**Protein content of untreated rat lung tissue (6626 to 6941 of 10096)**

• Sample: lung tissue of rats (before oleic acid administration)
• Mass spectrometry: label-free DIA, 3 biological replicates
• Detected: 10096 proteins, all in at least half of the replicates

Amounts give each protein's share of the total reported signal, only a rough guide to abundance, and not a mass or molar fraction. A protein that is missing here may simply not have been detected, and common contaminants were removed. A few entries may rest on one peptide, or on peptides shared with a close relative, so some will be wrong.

Gene,Protein name,Amount (ppm),Found in
Clec2l,C-type lectin domain family 2 member L,6.2,3/3
Ttc9,Tetratricopeptide repeat domain 9,6.2,3/3
Exosc4,Exosome component 4,6.2,3/3
Polr1f,DNA-directed RNA polymerase subunit,6.2,3/3
Sema4b,Semaphorin 4B,6.2,3/3
Lsamp,Limbic system-associated membrane protein,6.2,3/3
Fbxw2,F-box/WD repeat-containing protein 2,6.2,3/3
Ndufaf6,"NADH dehydrogenase (ubiquinone) complex I, assembly factor 6",6.2,3/3
Cdc34,"Cell division cycle 34, ubiqiutin conjugating enzyme",6.2,3/3
Trim34,Tripartite motif-containing 34,6.2,3/3
Kcnk6,Potassium channel subfamily K member 6,6.2,3/3
Tubb6,Tubulin beta chain,6.2,3/3
Erbb2,Receptor tyrosine-protein kinase erbB-2,6.2,3/3
Mrm3,Mitochondrial rRNA methyltransferase 3,6.2,3/3
Ift74,Intraflagellar transport 74,6.1,3/3
Akt3,RAC-gamma serine/threonine-protein kinase,6.1,3/3
Nek1,non-specific serine/threonine protein kinase,6.1,3/3
Rnf135,E3 ubiquitin-protein ligase RNF135,6.1,3/3
Nup42,Nucleoporin NUP42,6.1,3/3
Trmt1l,tRNA (guanine(27)-N(2))-dimethyltransferase,6.1,3/3
Nav2,Neuron navigator 2,6.1,3/3
Timm17b,Translocase of inner mitochondrial membrane 17b,6.1,3/3
Dnajb12,DnaJ heat shock protein family (Hsp40) member B12,6.1,3/3
Pcyt2,Ethanolamine-phosphate cytidylyltransferase,6.1,3/3
Map2k7,Dual specificity mitogen-activated protein kinase kinase 7,6.1,3/3
Cxcr4,C-X-C chemokine receptor type 4,6.1,3/3
Rbx1,cullin-RING-type E3 NEDD8 transferase,6.1,3/3
Rem1,GTP-binding protein,6.1,3/3
Mecom,MDS1 and EVI1 complex locus,6.1,3/3
Birc2,Baculoviral IAP repeat-containing 2,6.1,3/3
Epn3,Epsin-3,6.1,3/3
Eif4enif1,Eukaryotic translation initiation factor 4E nuclear import factor 1,6.1,3/3
Toe1,"Target of EGR1, exonuclease",6.1,3/3
Urgcp,Upregulator of cell proliferation,6.1,3/3
Cyp4f5,Cytochrome P450 4F5,6.1,3/3
Nmd3,60S ribosomal export protein NMD3,6.1,3/3
Cacul1,CDK2-associated and cullin domain-containing protein 1,6.1,3/3
Gid4,GID complex subunit 4,6.1,3/3
Tubgcp6,"Tubulin, gamma complex associated protein 6",6.1,3/3
Cd163,CD163 molecule,6.1,3/3
Nsd1,Nuclear receptor binding SET domain protein 1,6.1,3/3
St7,Suppressor of tumorigenicity 7 protein,6.1,3/3
Heca,"Hdc homolog, cell cycle regulator",6.1,3/3
Golga1,Golgin A1,6.1,3/3
Dennd5a,DENN domain-containing protein 5A,6.1,3/3
Coq2,"4-hydroxybenzoate polyprenyltransferase, mitochondrial",6.1,3/3
Tmem165,Putative divalent cation/proton antiporter TMEM165,6.1,3/3
Guf1,GTP binding elongation factor GUF1,6.1,3/3
Cytip,Cytohesin-interacting protein,6.1,3/3
Gja4,Gap junction alpha-4 protein,6.1,3/3
Smtnl2,Smoothelin-like 2,6.1,3/3
Clca1,Calcium-activated chloride channel regulator 1,6.1,3/3
Cdc26,Anaphase-promoting complex subunit CDC26,6.1,3/3
Esf1,ESF1 homolog,6.1,3/3
Ccdc167,Coiled-coil domain-containing protein 167,6.1,3/3
Wdr43,WD repeat domain 43,6.1,3/3
Apoc4,Apolipoprotein C-IV,6,3/3
Rb1cc1,RB1-inducible coiled-coil 1,6,3/3
Cacnb2,Voltage-dependent L-type calcium channel subunit beta-2,6,3/3
Dhx37,RNA helicase,6,3/3
Ddx55,ATP-dependent RNA helicase,6,3/3
Pkd2,Polycystin-2,6,3/3
Trpv4,Transient receptor potential cation channel subfamily V member 4,6,3/3
Cdk1,Cyclin-dependent kinase 1,6,3/3
Mzt1,Mitotic spindle organizing protein 1,6,3/3
Arap2,"ArfGAP with RhoGAP domain, ankyrin repeat and PH domain 2",6,3/3
Klhl22,Kelch-like protein 22,6,3/3
Ubash3b,"Ubiquitin associated and SH3 domain containing, B",6,3/3
Rad1,RAD1 checkpoint DNA exonuclease,6,3/3
Chm,Rab proteins geranylgeranyltransferase component A 1,6,3/3
Cdo1,Cysteine dioxygenase type 1,6,3/3
Stk16,Serine/threonine-protein kinase 16,6,3/3
Tmem259,Transmembrane protein 259,6,3/3
Ercc4,"ERCC excision repair 4, endonuclease catalytic subunit",6,3/3
Rrs1,Ribosome biogenesis regulatory protein homolog,6,3/3
Col5a1,Collagen alpha-1(V) chain,6,3/3
Suz12,SUZ12 polycomb repressive complex 2 subunit,6,3/3
Fbxo21,F-box protein 21,6,3/3
Hsd17b7,3-keto-steroid reductase/17-beta-hydroxysteroid dehydrogenase 7,6,3/3
Clstn1,Calsyntenin-1,6,3/3
Lrrc8d,Volume-regulated anion channel subunit LRRC8D,6,3/3
Pgs1,CDP-diacylglycerol--glycerol-3-phosphate 3-phosphatidyltransferase,6,3/3
Ipo11,"Importin 11, pseudogene 1",6,3/3
Cetn2,Centrin 2,6,3/3
Dhx58,RNA helicase,6,3/3
Xylt2,Xylosyltransferase 2,6,3/3
Polr1c,DNA-directed RNA polymerases I and III subunit RPAC1,6,3/3
Tecpr2,Tectonin beta-propeller repeat containing 2,6,3/3
Stard8,StAR-related lipid transfer domain containing 8,6,3/3
Mrps35,Mitochondrial ribosomal protein S35,6,3/3
Cpa3,Mast cell carboxypeptidase A,6,3/3
Vstm4,V-set and transmembrane domain containing 4,6,3/3
Dnai1,Dynein axonemal intermediate chain 1,6,3/3
Tmem134,Transmembrane protein 134,6,3/3
Cacna1c,Voltage-dependent L-type calcium channel subunit alpha-1C,6,3/3
Akap1,"A-kinase anchor protein 1, mitochondrial",6,3/3
Bid,BH3-interacting domain death agonist,6,3/3
Atg13,Autophagy related 13,5.9,3/3
Syn1,Synapsin-1,5.9,3/3
Ncor1,Nuclear receptor corepressor 1,5.9,3/3
Zfp37,Zinc finger protein 37,5.9,3/3
Cd248,Endosialin,5.9,3/3
Sema3b,Semaphorin 3B,5.9,3/3
Tmem209,Transmembrane protein 209,5.9,3/3
Abcb6,ATP-binding cassette sub-family B member 6,5.9,3/3
Gpat4,"1-acylglycerol-3-phosphate O-acyltransferase 6 (Lysophosphatidic acid acyltransferase, zeta)",5.9,3/3
Cptp,Ceramide-1-phosphate transfer protein,5.9,3/3
Pheta2,Sesquipedalian,5.9,3/3
Mest,Mesoderm-specific transcript homolog protein,5.9,3/3
Timm17a,Mitochondrial import inner membrane translocase subunit Tim17-A,5.9,3/3
Nfatc2ip,NFATC2-interacting protein,5.9,3/3
Tmem132a,Transmembrane protein 132A,5.9,3/3
Taf10,Transcription initiation factor TFIID subunit 10,5.9,3/3
Dnajc21,DnaJ heat shock protein family (Hsp40) member C21,5.9,3/3
Zfyve21,Zinc finger FYVE domain-containing protein 21,5.9,3/3
Eml6,EMAP like 6,5.9,3/3
Iqsec2,IQ motif and Sec7 domain ArfGEF 2,5.9,3/3
Atp8b1,Phospholipid-transporting ATPase IC,5.9,3/3
C7h8orf33,Similar to human chromosome 8 open reading frame 33,5.9,3/3
Phka1,"Phosphorylase b kinase regulatory subunit alpha, skeletal muscle isoform",5.9,3/3
Rfx5,Regulatory factor X5,5.9,3/3
Slc7a7,Y+L amino acid transporter 1,5.9,3/3
Mga,MAX dimerization protein MGA,5.9,3/3
Tlcd3a,TLC domain containing 3A,5.9,3/3
Znf830,Zinc finger protein 830,5.9,3/3
Tlr9,Toll-like receptor 9,5.9,3/3
Dennd11,DENN domain-containing protein 11,5.9,3/3
Dlg2,Disks large homolog 2,5.9,3/3
Cd37,Leukocyte antigen CD37,5.9,3/3
AABR07043115.1,RNA-directed DNA polymerase,5.9,3/3
Garnl3,GTPase activating Rap/RanGAP domain-like 3,5.9,3/3
Ccnh,Cyclin-H,5.9,3/3
Abhd10,"Palmitoyl-protein thioesterase ABHD10, mitochondrial",5.9,3/3
Cracr2b,EF-hand calcium-binding domain-containing protein 4A,5.9,3/3
Vnn3,Vanin 3,5.9,3/3
Ap4m1,AP-4 complex subunit mu-1,5.9,3/3
Tbc1d20,"TBC1 domain family, member 20",5.9,3/3
Uri1,"URI1, prefoldin-like chaperone",5.9,3/3
Med16,Mediator of RNA polymerase II transcription subunit 16,5.9,3/3
Fgd3,"FYVE, RhoGEF and PH domain containing 3",5.9,3/3
Ecd,Ecdysoneless cell cycle regulator,5.9,3/3
Tpst2,Protein-tyrosine sulfotransferase 2,5.9,3/3
Phf8,PHD finger protein 8,5.8,3/3
Cyth4,Cytohesin 4,5.8,3/3
Cldnd1,Claudin domain containing 1,5.8,3/3
Msln,Mesothelin,5.8,3/3
Amz2,Archaemetzincin-2,5.8,3/3
Tspan13,Tetraspanin-13,5.8,3/3
Zfp36l1,mRNA decay activator protein ZFP36L1,5.8,3/3
Slc9a8,Sodium/hydrogen exchanger 8,5.8,3/3
Spen,Spen family transcriptional repressor,5.8,3/3
Ubr7,Ubiquitin protein ligase E3 component n-recognin 7,5.8,3/3
Fnbp4,Formin binding protein 4,5.8,3/3
Hgf,Hepatocyte growth factor,5.8,3/3
Rsph3,Radial spoke head 3,5.8,3/3
Nop2,NOP2 nucleolar protein,5.8,3/3
Sh2b1,SH2B adapter protein 1,5.8,3/3
Pgap4,GPI-N-acetylgalactosamine transferase PGAP4,5.8,3/3
Maco1,Macoilin,5.8,3/3
Wdr70,WD repeat-containing protein 70,5.8,3/3
Pum2,Pumilio RNA-binding family member 2,5.8,3/3
Ninj1,Ninjurin-1,5.8,3/3
Chac2,Putative glutathione-specific gamma-glutamylcyclotransferase 2,5.8,3/3
F11,Coagulation factor XI,5.8,3/3
Rps24,Small ribosomal subunit protein eS24,5.8,3/3
Pisd,"Phosphatidylserine decarboxylase proenzyme, mitochondrial",5.8,3/3
Dnttip2,"Deoxynucleotidyltransferase, terminal, interacting protein 2",5.8,3/3
Alg12,Mannosyltransferase,5.8,3/3
Ctso,Cathepsin O,5.8,3/3
Tmem143,Transmembrane protein 143,5.8,3/3
Gpr155,G protein-coupled receptor 155,5.8,3/3
Habp4,Intracellular hyaluronan-binding protein 4,5.8,3/3
Vsig10,V-set and immunoglobulin domain containing 10,5.8,3/3
Ints7,Integrator complex subunit 7,5.8,3/3
Phlda1,Pleckstrin homology-like domain family A member 1,5.8,3/3
Ankrd1,Ankyrin repeat domain-containing protein 1,5.8,2/3
Pdzd11,PDZ domain-containing protein 11,5.8,3/3
C1s,Complement C1s subcomponent,5.8,3/3
Gnaz,Guanine nucleotide-binding protein G(z) subunit alpha,5.8,3/3
Phf1,PHD finger protein 1,5.8,3/3
Id1,DNA-binding protein inhibitor ID-1,5.7,3/3
Tbc1d1,TBC1 domain family member 1,5.7,3/3
Brat1,BRCA1-associated ATM activator 1,5.7,3/3
Dsg2,Desmoglein 2,5.7,3/3
Fam219a,"Family with sequence similarity 219, member A",5.7,3/3
Zfyve19,Zinc finger FYVE-type containing 19,5.7,3/3
Qtrt2,Queuine tRNA-ribosyltransferase accessory subunit 2,5.7,3/3
Pcdh12,Protocadherin 12,5.7,3/3
Uhrf2,E3 ubiquitin-protein ligase UHRF,5.7,3/3
Arg1,Arginase-1,5.7,3/3
Lyrm7,Complex III assembly factor LYRM7,5.7,3/3
Gria3,Glutamate receptor 3,5.7,3/3
Snx21,Sorting nexin family member 21,5.7,3/3
Nlrp1a,"NACHT, LRR and PYD domains-containing protein 1a allele 1",5.7,3/3
Tbx3,T-box transcription factor TBX3,5.7,3/3
Tbc1d22b,"TBC1 domain family, member 22B",5.7,3/3
Poln,DNA polymerase nu,5.7,3/3
Prkab2,5'-AMP-activated protein kinase subunit beta-2,5.7,3/3
Tomm22,Mitochondrial import receptor subunit TOM22 homolog,5.7,3/3
Smarcad1,SWI/SNF-related matrix-associated actin-dependent regulator of chromatin subfamily A containing DEAD/H box 1,5.7,3/3
Adat2,tRNA-specific adenosine deaminase 2,5.7,3/3
Mrpl46,Large ribosomal subunit protein mL46,5.7,3/3
Tbc1d24,TBC1 domain family member 24,5.7,3/3
Ddx27,RNA helicase,5.7,3/3
Bmal1,Basic helix-loop-helix ARNT-like protein 1,5.7,3/3
Lrrn4,Leucine rich repeat neuronal 4,5.7,3/3
2510039O18Rikl,KIAA2013 homolog,5.7,3/3
Ppp1r3d,"Protein phosphatase 1, regulatory subunit 3D",5.7,3/3
Als2cl,ALS2 C-terminal like,5.7,3/3
Pomp,Proteasome maturation protein,5.7,3/3
Morf4l2,Mortality factor 4-like protein 2,5.7,3/3
Prg3,"Proteoglycan 3, pro eosinophil major basic protein 2",5.7,3/3
Lsr,Lipolysis-stimulated lipoprotein receptor,5.7,3/3
Spi1,Transcription factor PU.1,5.7,3/3
Pof1b,"POF1B, actin binding protein",5.7,3/3
Stk17b,Serine/threonine-protein kinase 17B,5.7,3/3
Gbp6,Guanylate binding protein family member 6,5.7,3/3
Rasgrf2,Ras-specific guanine nucleotide-releasing factor 2,5.7,3/3
Sirt1,NAD-dependent protein deacetylase sirtuin-1,5.7,3/3
Hook1,Hook microtubule-tethering protein 1,5.7,3/3
Madd,MAP kinase-activating death domain protein,5.7,3/3
Ptpn14,Tyrosine-protein phosphatase non-receptor type,5.7,3/3
Rxrb,Retinoic acid receptor RXR-beta,5.7,3/3
Rnf146,E3 ubiquitin-protein ligase RNF146,5.7,3/3
Mblac1,Metallo-beta-lactamase domain-containing protein 1,5.7,3/3
Tasor,Transcription activation suppressor,5.6,3/3
Mst1,Macrophage stimulating 1,5.6,3/3
Ppp2r3a,"Protein phosphatase 2, regulatory subunit B'', alpha",5.6,3/3
Tyms,Thymidylate synthase,5.6,3/3
Stard4,StAR-related lipid transfer domain containing 4,5.6,3/3
Rap1gap,Rap1 GTPase-activating protein,5.6,3/3
Cfap45,Cilia- and flagella-associated protein 45,5.6,3/3
Tmco4,Transmembrane and coiled-coil domain-containing protein 4,5.6,3/3
Arfip2,Arfaptin-2,5.6,3/3
Utp14a,UTP14A small subunit processome component,5.6,3/3
Sgk3,Serine/threonine-protein kinase Sgk3,5.6,3/3
Isg20l2,Interferon-stimulated 20 kDa exonuclease-like 2,5.6,3/3
Gas2l1,Growth arrest-specific 2 like 1,5.6,3/3
Irs2,Insulin receptor substrate 2,5.6,3/3
MGC95210,Hypothetical LOC287798,5.6,3/3
Prmt3,Protein arginine N-methyltransferase 3,5.6,3/3
Angpt2,Angiopoietin-2,5.6,3/3
Sh3bgr,SH3 domain binding glutamate-rich protein,5.6,3/3
Thbs4,Thrombospondin-4,5.6,3/3
Znf672,Zinc finger protein 672,5.6,3/3
Zdhhc20,Palmitoyltransferase,5.6,3/3
Cebpb,CCAAT/enhancer-binding protein beta,5.6,3/3
Mageb10,Melanoma-associated antigen G1-like,5.6,3/3
Srebf2,Sterol regulatory element-binding protein 2,5.6,3/3
Smg7,Nonsense-mediated mRNA decay factor,5.6,3/3
Hvcn1,Voltage-gated hydrogen channel 1,5.6,3/3
Fbxo45,F-box/SPRY domain-containing protein 1,5.6,3/3
Tmbim6,Bax inhibitor 1,5.6,3/3
Sytl2,Synaptotagmin-like 2,5.6,3/3
Lpcat4,Lysophosphatidylcholine acyltransferase 4,5.6,3/3
Map4k1,Mitogen-activated protein kinase kinase kinase kinase 1,5.6,3/3
Ddx52,Probable ATP-dependent RNA helicase DDX52,5.6,3/3
Spon2,Spondin-2,5.6,3/3
Gtpbp3,"5-taurinomethyluridine-[tRNA] synthase subunit GTPB3, mitochondrial",5.6,3/3
Cflar,CASP8 and FADD-like apoptosis regulator,5.6,3/3
Hspa1l,Heat shock 70 kDa protein 1-like,5.5,3/3
Dnal4,Dynein light chain,5.5,3/3
Chd6,Chromodomain-helicase-DNA-binding protein 6,5.5,3/3
Vangl2,Vang-like protein 2,5.5,3/3
Map3k2,Mitogen activated protein kinase kinase kinase 2,5.5,3/3
Sarm1,NAD(+) hydrolase SARM1,5.5,3/3
Crbn,Protein cereblon,5.5,3/3
Txlng,Taxilin gamma,5.5,3/3
Ints2,Integrator complex subunit 2,5.5,3/3
Kat8,Histone acetyltransferase KAT8,5.5,3/3
Mthfr,Methylenetetrahydrofolate reductase,5.5,3/3
Lgals9,Galectin-9,5.5,3/3
Ints13,Integrator complex subunit 13,5.5,3/3
Pum3,Pumilio homolog 3,5.5,3/3
Scaf1,"Splicing factor, arginine/serine-rich 19",5.5,3/3
Smyd5,Histone-lysine N-trimethyltransferase SMYD5,5.5,3/3
Slc6a6,Sodium- and chloride-dependent taurine transporter,5.5,3/3
Vsir,V-set immunoregulatory receptor,5.5,3/3
Cdc27,Cell division cycle protein 27 homolog,5.5,3/3
Dpy19l3,Dpy-19 like C-mannosyltransferase 3,5.5,3/3
Zscan26,Zinc finger and SCAN domain containing 26,5.5,3/3
Rbm19,RNA binding motif protein 19,5.5,3/3
Il18,Interleukin-18,5.5,3/3
Arhgef25,Rho guanine nucleotide exchange factor 25,5.5,3/3
Srpx,Sushi repeat-containing protein SRPX,5.5,3/3
Iqcb1,IQ motif containing B1,5.5,3/3
Btk,Tyrosine-protein kinase,5.5,3/3
Cd276,CD276 antigen,5.5,3/3
Tcf25,Ribosome quality control complex subunit TCF25,5.5,3/3
Limk2,LIM domain kinase 2,5.5,3/3
Ap4e1,AP-4 complex subunit epsilon,5.5,3/3
Lin9,Lin-9 DREAM MuvB core complex component,5.5,3/3
Lats1,non-specific serine/threonine protein kinase,5.5,3/3
Wiz,WIZ zinc finger,5.5,3/3
Tril,TLR4 interactor with leucine rich repeats,5.4,3/3
Zmiz2,"Zinc finger, MIZ-type containing 2",5.4,3/3
Ccdc187,Coiled-coil domain containing 187,5.4,3/3
Rpa3,Replication protein A3-like,5.4,3/3
Rgs19,Regulator of G-protein signaling 19,5.4,3/3
Fez2,Fasciculation and elongation protein zeta-2,5.4,3/3
Nr2c1,Nuclear receptor subfamily 2 group C member 1,5.4,3/3
Mvb12b,Multivesicular body subunit 12B,5.4,3/3
Dicer1,Endoribonuclease Dicer,5.4,3/3
Sfswap,"Splicing factor, suppressor of white-apricot homolog",5.4,3/3
ENSRNOG00000065875,Uncharacterized protein,5.4,3/3
Nanp,N-acylneuraminate-9-phosphatase,5.4,3/3
Fbxl8,F-box and leucine-rich repeat protein 8,5.4,3/3
Abitram,Protein Abitram,5.4,3/3
Arid4b,AT-rich interactive domain-containing protein 4B,5.4,3/3
Ube2d3,Ubiquitin-conjugating enzyme E2 D3,5.4,3/3
Pi4k2b,Phosphatidylinositol 4-kinase type 2-beta,5.4,3/3
Igf1r,Insulin-like growth factor 1 receptor,5.4,3/3
Ly96,Lymphocyte antigen 96,5.4,3/3
Zfand1,Zinc finger AN1-type containing 1,5.4,3/3
Kpna3,Importin subunit alpha,5.4,3/3
Setd6,N-lysine methyltransferase SETD6,5.4,3/3